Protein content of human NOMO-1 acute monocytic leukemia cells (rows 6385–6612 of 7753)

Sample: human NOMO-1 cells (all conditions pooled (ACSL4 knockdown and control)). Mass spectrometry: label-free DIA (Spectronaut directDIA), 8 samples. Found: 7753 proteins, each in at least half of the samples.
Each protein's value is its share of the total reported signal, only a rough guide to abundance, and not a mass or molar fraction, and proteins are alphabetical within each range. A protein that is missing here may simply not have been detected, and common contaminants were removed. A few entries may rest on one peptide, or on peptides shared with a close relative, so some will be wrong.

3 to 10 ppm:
* ACP6 – Lysophosphatidic acid phosphatase type 6 [Q9NPH0]
* ADGRG3 – Adhesion G protein-coupled receptor G3 [Q86Y34]
* ADNP2 – Activity-dependent neuroprotector homeobox protein 2 [Q6IQ32]
* AIDA – Axin interactor, dorsalization-associated protein [Q96BJ3]
* AKT1S1 – Proline-rich AKT1 substrate 1 [Q96B36]
* ANKRD52 – Serine/threonine-protein phosphatase 6 regulatory ankyrin repeat subunit C [Q8NB46]
* ARF1 – ADP-ribosylation factor 1 [P84077]
* ARFGEF2 – Brefeldin A-inhibited guanine nucleotide-exchange protein 2 [Q9Y6D5]
* ARFIP2 – Arfaptin-2 [P53365]
* ARHGEF16 – Rho guanine nucleotide exchange factor 16 [Q5VV41]
* ARMC5 – Armadillo repeat-containing protein 5 [Q96C12]
* ASPM – Abnormal spindle-like microcephaly-associated protein [Q8IZT6]
* ATF6 – Cyclic AMP-dependent transcription factor ATF-6 alpha [P18850]
* ATF7 – Cyclic AMP-dependent transcription factor ATF-7 [P17544]
* ATG4C – Cysteine protease ATG4C [Q96DT6]
* ATP1A3 – Sodium/potassium-transporting ATPase subunit alpha-3 [P13637]
* ATP23 – Mitochondrial inner membrane protease ATP23 homolog [Q9Y6H3]
* BRF1 – Transcription factor IIIB 90 kDa subunit [Q92994]
* BRPF3 – Bromodomain and PHD finger-containing protein 3 [Q9ULD4]
* C1orf159 – Uncharacterized protein C1orf159 [Q96HA4]
* CABIN1 – Calcineurin-binding protein cabin-1 [Q9Y6J0]
* CAMKV – CaM kinase-like vesicle-associated protein [Q8NCB2]
* CAMSAP3 – Calmodulin-regulated spectrin-associated protein 3 [Q9P1Y5]
* CARD6 – Caspase recruitment domain-containing protein 6 [Q9BX69]
* CCDC183 – Coiled-coil domain-containing protein 183 [Q5T5S1]
* CCDC85C – Coiled-coil domain-containing protein 85C [A6NKD9]
* CCS – Copper chaperone for superoxide dismutase [O14618]
* CD9 – CD9 antigen [P21926]
* CDC25C – M-phase inducer phosphatase 3 [P30307]
* CDCP1 – CUB domain-containing protein 1 [Q9H5V8]
* CDK17 – Cyclin-dependent kinase 17 [Q00537]
* CDK2AP1 – Cyclin-dependent kinase 2-associated protein 1 [O14519]
* CENPA – Histone H3-like centromeric protein A [P49450]
* CEP97 – Centrosomal protein of 97 kDa [Q8IW35]
* CERS6 – Ceramide synthase 6 [Q6ZMG9]
* CHFR – E3 ubiquitin-protein ligase CHFR [Q96EP1]
* CHML – Rab proteins geranylgeranyltransferase component A 2 [P26374]
* CHST13 – Carbohydrate sulfotransferase 13 [Q8NET6]
* CIAO3 – Cytosolic iron-sulfur assembly component 3 [Q9H6Q4]
* CLCN5 – H(+)/Cl(-) exchange transporter 5 [P51795]
* CLDND1 – Claudin domain-containing protein 1 [Q9NY35]
* CMBL – Carboxymethylenebutenolidase homolog [Q96DG6]
* CNN1 – Calponin-1 [P51911]
* COQ9 – Ubiquinone biosynthesis protein COQ9, mitochondrial [O75208]
* COX17 – Cytochrome c oxidase copper chaperone [Q14061]
* CR1 – Complement receptor type 1 [P17927]
* CSNK1G1 – Casein kinase I isoform gamma-1 [Q9HCP0]
* CT45A10/CT45A8/CT45A9/… – Cancer/testis antigen family 45 member A10 [P0DMU9]
* CTNNB1 – Catenin beta-1 [P35222]
* CUL7 – Cullin-7 [Q14999]
* DBF4 – Protein DBF4 homolog A [Q9UBU7]
* DCAF8 – DDB1- and CUL4-associated factor 8 [Q5TAQ9]
* DDHD1 – Phospholipase DDHD1 [Q8NEL9]
* DHTKD1 – 2-oxoadipate dehydrogenase complex component E1 [Q96HY7]
* DHX34 – Probable ATP-dependent RNA helicase DHX34 [Q14147]
* DNA2 – DNA replication ATP-dependent helicase/nuclease DNA2 [P51530]
* DOHH – Deoxyhypusine hydroxylase [Q9BU89]
* DOLPP1 – Dolichyldiphosphatase 1 [Q86YN1]
* DTWD1 – tRNA-uridine aminocarboxypropyltransferase 1 [Q8N5C7]
* DYNC1I1 – Cytoplasmic dynein 1 intermediate chain 1 [O14576]
* ECE1 – Endothelin-converting enzyme 1 [P42892]
* EEF2KMT – Protein-lysine N-methyltransferase EEF2KMT [Q96G04]
* EPHX2 – Bifunctional epoxide hydrolase 2 [P34913]
* ERICH1 – Glutamate-rich protein 1 [Q86X53]
* ESCO1 – N-acetyltransferase ESCO1 [Q5FWF5]
* FAM114A1 – Protein NOXP20 [Q8IWE2]
* FAM136A – Protein FAM136A [Q96C01]
* FBXL8 – F-box/LRR-repeat protein 8 [Q96CD0]
* FCHSD1 – F-BAR and double SH3 domains protein 1 [Q86WN1]
* FKBP9 – Peptidyl-prolyl cis-trans isomerase FKBP9 [O95302]
* FLT3 – Receptor-type tyrosine-protein kinase FLT3 [P36888]
* FNDC3A – Fibronectin type-III domain-containing protein 3A [Q9Y2H6]
* FOXP4 – Forkhead box protein P4 [Q8IVH2]
* GEMIN7 – Gem-associated protein 7 [Q9H840]
* GIGYF1 – GRB10-interacting GYF protein 1 [O75420]
* GOLGA4 – Golgin subfamily A member 4 [Q13439]
* GOLM1 – Golgi membrane protein 1 [Q8NBJ4]
* GPAM – Glycerol-3-phosphate acyltransferase 1, mitochondrial [Q9HCL2]
* GPC1 – Glypican-1 [P35052]
* GSDME – Gasdermin-E [O60443]
* HASPIN – Serine/threonine-protein kinase haspin [Q8TF76]
* HLA-DPA1 – HLA class II histocompatibility antigen, DP alpha 1 chain [P20036]
* HSCB – Iron-sulfur cluster co-chaperone protein HscB [Q8IWL3]
* HYCC1 – Hyccin [Q9BYI3]
* IL2RG – Cytokine receptor common subunit gamma [P31785]
* IL4I1 – L-amino-acid oxidase [Q96RQ9]
* ISG20L2 – Interferon-stimulated 20 kDa exonuclease-like 2 [Q9H9L3]
* JADE2 – E3 ubiquitin-protein ligase Jade-2 [Q9NQC1]
* KCTD9 – BTB/POZ domain-containing protein KCTD9 [Q7L273]
* KLF13 – Krueppel-like factor 13 [Q9Y2Y9]
* KLHL11 – Kelch-like protein 11 [Q9NVR0]
* KLHL22 – Kelch-like protein 22 [Q53GT1]
* KLHL7 – Kelch-like protein 7 [Q8IXQ5]
* KPTN – KICSTOR complex protein kaptin [Q9Y664]
* KSR1 – Kinase suppressor of Ras 1 [Q8IVT5]
* LAMC1 – Laminin subunit gamma-1 [P11047]
* LIAS – Lipoyl synthase, mitochondrial [O43766]
* LPCAT4 – Lysophospholipid acyltransferase LPCAT4 [Q643R3]
* LRG1 – Leucine-rich alpha-2-glycoprotein [P02750]
* MAD2L2 – Mitotic spindle assembly checkpoint protein MAD2B [Q9UI95]
* MAFK – Transcription factor MafK [O60675]
* MAK16 – Protein MAK16 homolog [Q9BXY0]
* MAP3K11 – Mitogen-activated protein kinase kinase kinase 11 [Q16584]
* MAZ – Myc-associated zinc finger protein [P56270]
* MLST8 – Target of rapamycin complex subunit LST8 [Q9BVC4]
* MMACHC – Cyanocobalamin reductase / alkylcobalamin dealkylase [Q9Y4U1]
* MOSPD3 – Motile sperm domain-containing protein 3 [O75425]
* MSL3 – MSL complex subunit 3 [Q8N5Y2]
* MTERF4 – Transcription termination factor 4, mitochondrial [Q7Z6M4]
* MTFMT – Methionyl-tRNA formyltransferase, mitochondrial [Q96DP5]
* MYO19 – Unconventional myosin-XIX [Q96H55]
* MYO5A – Unconventional myosin-Va [Q9Y4I1]
* MYSM1 – Deubiquitinase MYSM1 [Q5VVJ2]
* NAV1 – Neuron navigator 1 [Q8NEY1]
* NDFIP1 – NEDD4 family-interacting protein 1 [Q9BT67]
* NDUFV3 – NADH dehydrogenase [ubiquinone] flavoprotein 3, mitochondrial [P56181]
* NEDD1 – Protein NEDD1 [Q8NHV4]
* NEDD4 – E3 ubiquitin-protein ligase NEDD4 [P46934]
* NEK2 – Serine/threonine-protein kinase Nek2 [P51955]
* NFKBIA – NF-kappa-B inhibitor alpha [P25963]
* NGRN – Neugrin [Q9NPE2]
* NKAPD1 – Uncharacterized protein NKAPD1 [Q6ZUT1]
* NLRX1 – NLR family member X1 [Q86UT6]
* NRDE2 – Nuclear exosome regulator NRDE2 [Q9H7Z3]
* NSD1 – Histone-lysine N-methyltransferase, H3 lysine-36 specific [Q96L73]
* NTAQ1 – Protein N-terminal glutamine amidohydrolase [Q96HA8]
* PAQR8 – Membrane progestin receptor beta [Q8TEZ7]
* PAXIP1 – PAX-interacting protein 1 [Q6ZW49]
* PDCD7 – Programmed cell death protein 7 [Q8N8D1]
* PDSS1 – All trans-polyprenyl-diphosphate synthase PDSS1 [Q5T2R2]
* PEX7 – Peroxisomal targeting signal 2 receptor [O00628]
* PHACTR4 – Phosphatase and actin regulator 4 [Q8IZ21]
* PIGM – GPI alpha-1,4-mannosyltransferase I, catalytic subunit [Q9H3S5]
* PLCL2 – Inactive phospholipase C-like protein 2 [Q9UPR0]
* PLXND1 – Plexin-D1 [Q9Y4D7]
* PNPLA8 – Calcium-independent phospholipase A2-gamma [Q9NP80]
* POLR2M – DNA-directed RNA polymerase II subunit GRINL1A [P0CAP2]
* PRKD3 – Serine/threonine-protein kinase D3 [O94806]
* PSRC1 – Proline/serine-rich coiled-coil protein 1 [Q6PGN9]
* PTPRG – Receptor-type tyrosine-protein phosphatase gamma [P23470]
* PTRH1 – Peptidyl-tRNA hydrolase [Q86Y79]
* RAB12 – Ras-related protein Rab-12 [Q6IQ22]
* RABEP1 – Rab GTPase-binding effector protein 1 [Q15276]
* RASSF3 – Ras association domain-containing protein 3 [Q86WH2]
* RBFA – Putative ribosome-binding factor A, mitochondrial [Q8N0V3]
* RC3H1 – Roquin-1 [Q5TC82]
* RCCD1 – RCC1 domain-containing protein 1 [A6NED2]
* RFLNB – Refilin-B [Q8N5W9]
* RHBDD3 – Rhomboid domain-containing protein 3 [Q9Y3P4]
* RIPK3 – Receptor-interacting serine/threonine-protein kinase 3 [Q9Y572]
* RLF – Zinc finger protein Rlf [Q13129]
* RNF187 – E3 ubiquitin-protein ligase RNF187 [Q5TA31]
* RP9 – Retinitis pigmentosa 9 protein [Q8TA86]
* RPUSD1 – RNA pseudouridylate synthase domain-containing protein 1 [Q9UJJ7]
* SDHAF2 – Succinate dehydrogenase assembly factor 2, mitochondrial [Q9NX18]
* SDR39U1 – Epimerase family protein SDR39U1 [Q9NRG7]
* SETD1B – Histone-lysine N-methyltransferase SETD1B [Q9UPS6]
* SIK2 – Serine/threonine-protein kinase SIK2 [Q9H0K1]
* SIN3B – Paired amphipathic helix protein Sin3b [O75182]
* SLA – Src-like-adapter [Q13239]
* SLC16A7 – Monocarboxylate transporter 2 [O60669]
* SLC22A4 – Solute carrier family 22 member 4 [Q9H015]
* SLC26A2 – Sulfate transporter [P50443]
* SLC27A3 – Long-chain fatty acid transport protein 3 [Q5K4L6]
* SLC39A3 – Zinc transporter ZIP3 [Q9BRY0]
* SLC4A7 – Sodium bicarbonate cotransporter 3 [Q9Y6M7]
* SMYD4 – Protein-lysine N-methyltransferase SMYD4 [Q8IYR2]
* SNRNP35 – U11/U12 small nuclear ribonucleoprotein 35 kDa protein [Q16560]
* SNX14 – Sorting nexin-14 [Q9Y5W7]
* SOS1 – Son of sevenless homolog 1 [Q07889]
* SPECC1L – Cytospin-A [Q69YQ0]
* SPG11 – Spatacsin [Q96JI7]
* SRSF8 – Serine/arginine-rich splicing factor 8 [Q9BRL6]
* SSNA1 – Microtubule nucleation factor SSNA1 [O43805]
* ST3GAL6 – Type 2 lactosamine alpha-2,3-sialyltransferase [Q9Y274]
* STIM2 – Stromal interaction molecule 2 [Q9P246]
* SUMO2 – Small ubiquitin-related modifier 2 [P61956]
* TAF1C – TATA box-binding protein-associated factor RNA polymerase I subunit C [Q15572]
* TAFAZZIN – Tafazzin [Q16635]
* TATDN3 – Deoxyribonuclease TATDN3 [Q17R31]
* TCAF1 – TRPM8 channel-associated factor 1 [Q9Y4C2]
* TEDC1 – Tubulin epsilon and delta complex protein 1 [Q86SX3]
* TENT4A – Terminal nucleotidyltransferase 4A [Q5XG87]
* TEP1 – Telomerase protein component 1 [Q99973]
* TGFBRAP1 – Transforming growth factor-beta receptor-associated protein 1 [Q8WUH2]
* TGM2 – Protein-glutamine gamma-glutamyltransferase 2 [P21980]
* TLE5 – TLE family member 5 [Q08117]
* TMEM181 – Transmembrane protein 181 [Q9P2C4]
* TMEM62 – Transmembrane protein 62 [Q0P6H9]
* TMUB2 – Transmembrane and ubiquitin-like domain-containing protein 2 [Q71RG4]
* TNFRSF10A – Tumor necrosis factor receptor superfamily member 10A [O00220]
* TNS1 – Tensin-1 [Q9HBL0]
* TPRG1L – Tumor protein p63-regulated gene 1-like protein [Q5T0D9]
* TRAPPC6A – Trafficking protein particle complex subunit 6A [O75865]
* TRMT10A – tRNA methyltransferase 10 homolog A [Q8TBZ6]
* TRMT13 – tRNA:m(4)X modification enzyme TRM13 homolog [Q9NUP7]
* TSEN2 – tRNA-splicing endonuclease subunit Sen2 [Q8NCE0]
* TTC17 – Tetratricopeptide repeat protein 17 [Q96AE7]
* TTC21B – Tetratricopeptide repeat protein 21B [Q7Z4L5]
* TTC7A – Tetratricopeptide repeat protein 7A [Q9ULT0]
* TUBB3 – Tubulin beta-3 chain [Q13509]
* UBQLN4 – Ubiquilin-4 [Q9NRR5]
* UGT8 – 2-hydroxyacylsphingosine 1-beta-galactosyltransferase [Q16880]
* ULK3 – Serine/threonine-protein kinase ULK3 [Q6PHR2]
* URM1 – Ubiquitin-related modifier 1 [Q9BTM9]
* USP33 – Ubiquitin carboxyl-terminal hydrolase 33 [Q8TEY7]
* USP38 – Ubiquitin carboxyl-terminal hydrolase 38 [Q8NB14]
* USP42 – Ubiquitin carboxyl-terminal hydrolase 42 [Q9H9J4]
* UTS2 – Urotensin-2 [O95399]
* VHL – von Hippel-Lindau disease tumor suppressor [P40337]
* VPS13B – Intermembrane lipid transfer protein VPS13B [Q7Z7G8]
* VPS28 – Vacuolar protein sorting-associated protein 28 homolog [Q9UK41]
* VSIR – V-type immunoglobulin domain-containing suppressor of T-cell activation [Q9H7M9]
* WDR24 – GATOR2 complex protein WDR24 [Q96S15]
* WDR45B – WD repeat domain phosphoinositide-interacting protein 3 [Q5MNZ6]
* WDR73 – Integrator complex assembly factor WDR73 [Q6P4I2]
* WDR83 – WD repeat domain-containing protein 83 [Q9BRX9]
* WDTC1 – WD and tetratricopeptide repeats protein 1 [Q8N5D0]
* ZBTB7B – Zinc finger and BTB domain-containing protein 7B [O15156]
* ZCRB1 – Zinc finger CCHC-type and RNA-binding motif-containing protein 1 [Q8TBF4]
* ZFYVE21 – Zinc finger FYVE domain-containing protein 21 [Q9BQ24]
* ZHX2 – Zinc fingers and homeoboxes protein 2 [Q9Y6X8]
* ZNF106 – Zinc finger protein 106 [Q9H2Y7]
* ZNF267 – Zinc finger protein 267 [Q14586]
* ZNF451 – E3 SUMO-protein ligase ZNF451 [Q9Y4E5]
* ZNHIT3 – Zinc finger HIT domain-containing protein 3 [Q15649]
* ZSCAN25 – Zinc finger and SCAN domain-containing protein 25 [Q6NSZ9]
* ZSWIM8 – Zinc finger SWIM domain-containing protein 8 [A7E2V4]